Tyrosocholic acid

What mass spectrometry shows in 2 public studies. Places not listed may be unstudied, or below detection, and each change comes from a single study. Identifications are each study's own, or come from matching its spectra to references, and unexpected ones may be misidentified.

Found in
* feces (Mus musculus)	1 study
* small intestine lumen (microbial community with Homo sapiens)	1 study
* stool (microbial community with Homo sapiens)	1 study